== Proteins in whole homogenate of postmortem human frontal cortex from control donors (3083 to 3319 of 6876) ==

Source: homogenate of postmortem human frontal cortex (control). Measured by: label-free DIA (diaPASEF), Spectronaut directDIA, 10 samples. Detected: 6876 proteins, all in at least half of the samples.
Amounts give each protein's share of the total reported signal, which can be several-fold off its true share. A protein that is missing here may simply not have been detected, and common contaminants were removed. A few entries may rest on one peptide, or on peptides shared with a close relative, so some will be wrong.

Gene name,Description,Share (ppm),Detected in
AMDHD2,N-acetylglucosamine-6-phosphate deacetylase,21,9/10
CNTN4,Contactin-4,21,10/10
LUC7L2,Putative RNA-binding protein Luc7-like 2,21,10/10
MRPS15,Small ribosomal subunit protein uS15m,21,10/10
PCDH9,Protocadherin-9,21,10/10
TMEM245,Transmembrane protein 245,21,10/10
EML4,Echinoderm microtubule-associated protein-like 4,21,10/10
NT5C,"5'(3')-deoxyribonucleotidase, cytosolic type",21,9/10
NFIA,Nuclear factor 1 A-type,21,10/10
CYC1,"Cytochrome c1, heme protein, mitochondrial",21,10/10
ARHGAP5,Rho GTPase-activating protein 5,21,10/10
GABBR1,Gamma-aminobutyric acid type B receptor subunit 1,21,10/10
APOO,MICOS complex subunit MIC26,21,10/10
NUDT16L1,Tudor-interacting repair regulator protein,21,10/10
CMC2,COX assembly mitochondrial protein 2 homolog,21,8/10
AIP,AH receptor-interacting protein,21,10/10
EIF4EBP2,Eukaryotic translation initiation factor 4E-binding protein 2,21,10/10
CPNE7,Copine-7,21,10/10
SALL2,Sal-like protein 2,21,7/10
PTPRJ,Receptor-type tyrosine-protein phosphatase eta,21,10/10
GLB1,Beta-galactosidase,21,10/10
RANGAP1,Ran GTPase-activating protein 1,21,10/10
JCHAIN,Immunoglobulin J chain,21,10/10
SCIN,Scinderin,21,10/10
BCKDK,Branched-chain alpha-ketoacid dehydrogenase kinase,21,10/10
PFAS,Phosphoribosylformylglycinamidine synthase,21,10/10
TAFA5,Chemokine-like protein TAFA-5,21,10/10
FXR1,RNA-binding protein FXR1,21,10/10
CD14,Monocyte differentiation antigen CD14,21,10/10
PHKA2,"Phosphorylase b kinase regulatory subunit alpha, liver isoform",21,10/10
ADGRG1,Adhesion G-protein coupled receptor G1,21,10/10
RIMS2,Regulating synaptic membrane exocytosis protein 2,21,10/10
GORASP2,Golgi reassembly-stacking protein 2,21,10/10
SLC2A1,"Solute carrier family 2, facilitated glucose transporter member 1",21,10/10
UFL1,E3 UFM1-protein ligase 1,21,10/10
ILKAP,Integrin-linked kinase-associated serine/threonine phosphatase 2C,21,10/10
BHMT,Betaine--homocysteine S-methyltransferase 1,21,10/10
NAGLU,Alpha-N-acetylglucosaminidase,21,8/10
EXOSC10,Exosome complex component 10,21,7/10
NDUFAF3,NADH dehydrogenase [ubiquinone] 1 alpha subcomplex assembly factor 3,21,9/10
CIT,Citron Rho-interacting kinase,21,10/10
CYBRD1,Plasma membrane ascorbate-dependent reductase CYBRD1,21,10/10
MRPL39,Large ribosomal subunit protein mL39,21,10/10
RCC2,Protein RCC2,21,10/10
F2,Prothrombin,21,10/10
SNRNP200,U5 small nuclear ribonucleoprotein 200 kDa helicase,21,10/10
ST7,Suppressor of tumorigenicity 7 protein,21,5/10
TOP1,DNA topoisomerase 1,21,10/10
INTS8,Integrator complex subunit 8,21,8/10
XPNPEP3,Xaa-Pro aminopeptidase 3,21,10/10
FNTB,Protein farnesyltransferase subunit beta,21,10/10
RELA,Transcription factor p65,21,10/10
PTPN9,Tyrosine-protein phosphatase non-receptor type 9,21,10/10
BAG3,BAG family molecular chaperone regulator 3,21,10/10
WDR26,WD repeat-containing protein 26,21,9/10
ZFAND2B,AN1-type zinc finger protein 2B,21,10/10
EMG1,Ribosomal RNA small subunit methyltransferase NEP1,21,10/10
BRCC3,Lys-63-specific deubiquitinase BRCC36,21,10/10
HDGFL2,Hepatoma-derived growth factor-related protein 2,21,10/10
PKP1,Plakophilin-1,21,10/10
CDS2,Phosphatidate cytidylyltransferase 2,21,10/10
HDDC2,5'-deoxynucleotidase HDDC2,20,10/10
CNPY3,Protein canopy homolog 3,20,10/10
PTCD3,Small ribosomal subunit protein mS39,20,10/10
SLC6A7,Sodium-dependent proline transporter,20,10/10
PPP1R9A,Neurabin-1,20,10/10
GCLM,Glutamate--cysteine ligase regulatory subunit,20,10/10
NECAP2,Adaptin ear-binding coat-associated protein 2,20,10/10
LANCL3,LanC-like protein 3,20,10/10
DNAJC3,DnaJ homolog subfamily C member 3,20,10/10
MOCS2,Molybdopterin synthase catalytic subunit,20,10/10
JAKMIP1,Janus kinase and microtubule-interacting protein 1,20,10/10
SYT12,Synaptotagmin-12,20,10/10
STRADA,STE20-related kinase adapter protein alpha,20,9/10
C2CD2L,Phospholipid transfer protein C2CD2L,20,10/10
ALDH3A2,Aldehyde dehydrogenase family 3 member A2,20,10/10
STMN3,Stathmin-3,20,10/10
UQCRB,Cytochrome b-c1 complex subunit 7,20,10/10
PPP1R12B,Protein phosphatase 1 regulatory subunit 12B,20,10/10
DCAF6,DDB1- and CUL4-associated factor 6,20,10/10
COQ9,"Ubiquinone biosynthesis protein COQ9, mitochondrial",20,9/10
NBEA,Neurobeachin,20,10/10
RCC1,Regulator of chromosome condensation,20,10/10
LARS2,"Leucine--tRNA ligase, mitochondrial",20,9/10
TMED8,Protein TMED8,20,10/10
NDUFC2,NADH dehydrogenase [ubiquinone] 1 subunit C2,20,8/10
MB21D2,Nucleotidyltransferase MB21D2,20,10/10
SLC32A1,Vesicular inhibitory amino acid transporter,20,10/10
ARMH3,Armadillo-like helical domain-containing protein 3,20,10/10
GOSR2,Golgi SNAP receptor complex member 2,20,10/10
SAA4,Serum amyloid A-4 protein,20,9/10
DTX3,Probable E3 ubiquitin-protein ligase DTX3,20,10/10
VPS26C,Vacuolar protein sorting-associated protein 26C,20,10/10
SCG5,Neuroendocrine protein 7B2,20,9/10
RAB3D,Ras-related protein Rab-3D,20,10/10
TBC1D5,TBC1 domain family member 5,20,10/10
DMD,Dystrophin,20,10/10
PTPRS,Receptor-type tyrosine-protein phosphatase S,20,10/10
STAT1,Signal transducer and activator of transcription 1-alpha/beta,20,10/10
CSNK1G3,Casein kinase I isoform gamma-3,20,10/10
CTH,Cystathionine gamma-lyase,20,10/10
EDIL3,EGF-like repeat and discoidin I-like domain-containing protein 3,20,10/10
GTF2B,Transcription initiation factor IIB,20,10/10
PPP2R2B,Serine/threonine-protein phosphatase 2A 55 kDa regulatory subunit B beta isoform,20,10/10
LSM2,U6 snRNA-associated Sm-like protein LSm2,20,10/10
MRPL45,Large ribosomal subunit protein mL45,20,9/10
WWP2,NEDD4-like E3 ubiquitin-protein ligase WWP2,20,10/10
C4BPA,C4b-binding protein alpha chain,20,10/10
COIL,Coilin,20,10/10
GFPT1,Glutamine--fructose-6-phosphate aminotransferase [isomerizing] 1,20,10/10
USP16,Ubiquitin carboxyl-terminal hydrolase 16,20,10/10
MRE11,Double-strand break repair protein MRE11,20,10/10
LMO7,LIM domain only protein 7,20,10/10
CDC42BPB,Serine/threonine-protein kinase MRCK beta,20,10/10
MSRB2,"Methionine-R-sulfoxide reductase B2, mitochondrial",20,10/10
DCX,Neuronal migration protein doublecortin,20,10/10
SCN2B,Sodium channel regulatory subunit beta-2,20,10/10
SYNM,Synemin,20,10/10
NUDCD2,NudC domain-containing protein 2,20,10/10
MBOAT7,Membrane-bound acylglycerophosphatidylinositol O-acyltransferase MBOAT7,20,10/10
CLPP,"ATP-dependent Clp protease proteolytic subunit, mitochondrial",20,10/10
APIP,Methylthioribulose-1-phosphate dehydratase,20,10/10
SVOP,Synaptic vesicle 2-related protein,20,10/10
GRIA2,Glutamate receptor 2,20,9/10
MRPL21,Large ribosomal subunit protein bL21m,20,9/10
VGF,Neurosecretory protein VGF,20,10/10
ZC3H18,Zinc finger CCCH domain-containing protein 18,20,10/10
GTF2A1,Transcription initiation factor IIA subunit 1,20,9/10
GAPVD1,GTPase-activating protein and VPS9 domain-containing protein 1,20,10/10
FXR2,RNA-binding protein FXR2,20,10/10
BAG2,BAG family molecular chaperone regulator 2,20,10/10
MTX3,Metaxin-3,19,10/10
DHX36,ATP-dependent DNA/RNA helicase DHX36,19,10/10
ZMAT4,Zinc finger matrin-type protein 4,19,10/10
CACHD1,VWFA and cache domain-containing protein 1,19,10/10
CDKN1B,Cyclin-dependent kinase inhibitor 1B,19,10/10
SPARCL1,SPARC-like protein 1,19,10/10
CAPS,Calcyphosin,19,10/10
PLXNA2,Plexin-A2,19,10/10
TPMT,Thiopurine S-methyltransferase,19,10/10
IGFBP7,Insulin-like growth factor-binding protein 7,19,10/10
PM20D1,N-fatty-acyl-amino acid synthase/hydrolase PM20D1,19,10/10
GET4,Golgi to ER traffic protein 4 homolog,19,10/10
CREB1,Cyclic AMP-responsive element-binding protein 1,19,10/10
SMU1,WD40 repeat-containing protein SMU1,19,10/10
AASS,"Alpha-aminoadipic semialdehyde synthase, mitochondrial",19,10/10
SAMD12,Sterile alpha motif domain-containing protein 12,19,10/10
BNIP1,Vesicle transport protein SEC20,19,9/10
RALYL,RNA-binding Raly-like protein,19,10/10
VASP,Vasodilator-stimulated phosphoprotein,19,10/10
MROH1,Maestro heat-like repeat-containing protein family member 1,19,10/10
TSFM,"Elongation factor Ts, mitochondrial",19,10/10
ZER1,Protein zer-1 homolog,19,10/10
SNX32,Sorting nexin-32,19,9/10
FKBP8,Peptidyl-prolyl cis-trans isomerase FKBP8,19,10/10
HMGN4,High mobility group nucleosome-binding domain-containing protein 4,19,10/10
TTC5,Tetratricopeptide repeat protein 5,19,10/10
APPL2,DCC-interacting protein 13-beta,19,10/10
PKP4,Plakophilin-4,19,10/10
RALB,Ras-related protein Ral-B,19,10/10
GGPS1,Geranylgeranyl pyrophosphate synthase,19,10/10
PON2,Serum paraoxonase/arylesterase 2,19,10/10
LRRFIP2,Leucine-rich repeat flightless-interacting protein 2,19,10/10
PRKCD,Protein kinase C delta type,19,10/10
NT5C3A,Cytosolic 5'-nucleotidase 3A,19,10/10
ALDH18A1,Delta-1-pyrroline-5-carboxylate synthase,19,10/10
KIAA1549L,UPF0606 protein KIAA1549L,19,10/10
CBLB,E3 ubiquitin-protein ligase CBL-B,19,9/10
ARHGAP32,Rho GTPase-activating protein 32,19,10/10
FUBP3,Far upstream element-binding protein 3,19,10/10
CLEC16A,Protein CLEC16A,19,10/10
PPP1R2,Protein phosphatase inhibitor 2,19,10/10
DCN,Decorin,19,9/10
MOXD1,DBH-like monooxygenase protein 1,19,10/10
HSD17B12,Very-long-chain 3-oxoacyl-CoA reductase,19,10/10
PGAM2,Phosphoglycerate mutase 2,19,10/10
NT5C3B,7-methylguanosine phosphate-specific 5'-nucleotidase,19,10/10
SCAMP3,Secretory carrier-associated membrane protein 3,19,10/10
NDUFB8,"NADH dehydrogenase [ubiquinone] 1 beta subcomplex subunit 8, mitochondrial",19,9/10
TBC1D15,TBC1 domain family member 15,19,10/10
ABRACL,Costars family protein ABRACL,19,9/10
CD151,CD151 antigen,19,10/10
MCAM,Cell surface glycoprotein MUC18,19,10/10
PPM1E,Protein phosphatase 1E,19,10/10
EIF2A,Eukaryotic translation initiation factor 2A,19,10/10
MARK1,Serine/threonine-protein kinase MARK1,19,10/10
RYR2,Ryanodine receptor 2,19,10/10
ALDH1B1,"Aldehyde dehydrogenase X, mitochondrial",19,10/10
PNPLA8,Calcium-independent phospholipase A2-gamma,19,10/10
IGHV3-49,Immunoglobulin heavy variable 3-49,19,10/10
COQ3,"Ubiquinone biosynthesis O-methyltransferase, mitochondrial",19,9/10
WIPF1,WAS/WASL-interacting protein family member 1,19,9/10
CARM1,Histone-arginine methyltransferase CARM1,19,10/10
SLC12A6,Solute carrier family 12 member 6,19,8/10
SHC3,SHC-transforming protein 3,19,10/10
DAB2IP,Disabled homolog 2-interacting protein,19,10/10
BPIFA1,BPI fold-containing family A member 1,19,10/10
HS6ST1,Heparan-sulfate 6-O-sulfotransferase 1,19,10/10
STAU2,Double-stranded RNA-binding protein Staufen homolog 2,19,10/10
ALPL,"Alkaline phosphatase, tissue-nonspecific isozyme",19,10/10
PUDP,Pseudouridine-5'-phosphatase,19,10/10
MZT2B,Mitotic-spindle organizing protein 2B,19,10/10
NDUFB5,"NADH dehydrogenase [ubiquinone] 1 beta subcomplex subunit 5, mitochondrial",19,10/10
RAB3GAP1,Rab3 GTPase-activating protein catalytic subunit,19,10/10
HEBP2,Heme-binding protein 2,19,10/10
CACNB1,Voltage-dependent L-type calcium channel subunit beta-1,19,10/10
HTATIP2,Protein HTATIP2,19,10/10
BCL2L1,Bcl-2-like protein 1,19,10/10
FABP6,Gastrotropin,19,10/10
PRKAA1,5'-AMP-activated protein kinase catalytic subunit alpha-1,19,10/10
NDEL1,Nuclear distribution protein nudE-like 1,19,10/10
SARM1,NAD(+) hydrolase SARM1,19,10/10
NAPEPLD,N-acyl-phosphatidylethanolamine-hydrolyzing phospholipase D,19,9/10
COL4A1,Collagen alpha-1(IV) chain,19,9/10
KDSR,3-ketodihydrosphingosine reductase,19,10/10
USP39,Ubiquitin carboxyl-terminal hydrolase 39,19,10/10
GHDC,GH3 domain-containing protein,19,10/10
THRAP3,Thyroid hormone receptor-associated protein 3,19,10/10
RHOT1,Mitochondrial Rho GTPase 1,19,10/10
CBX5,Chromobox protein homolog 5,19,10/10
TP53RK,EKC/KEOPS complex subunit TP53RK,19,10/10
PLAA,Phospholipase A-2-activating protein,19,10/10
WDR47,WD repeat-containing protein 47,19,10/10
P2RX7,P2X purinoceptor 7,19,10/10
BTRC,F-box/WD repeat-containing protein 1A,19,8/10
CYGB,Cytoglobin,19,10/10
PYCR3,Pyrroline-5-carboxylate reductase 3,19,10/10
COMMD5,COMM domain-containing protein 5,19,9/10
ELMO2,Engulfment and cell motility protein 2,19,10/10
LGALS7,Galectin-7,19,10/10
UBE4B,Ubiquitin conjugation factor E4 B,19,10/10
TXNL4A,Thioredoxin-like protein 4A,19,10/10
CA5B,"Carbonic anhydrase 5B, mitochondrial",19,10/10
IPO9,Importin-9,18,10/10
NAP1L5,Nucleosome assembly protein 1-like 5,18,10/10
GLMN,Glomulin,18,10/10
LZIC,Protein LZIC,18,10/10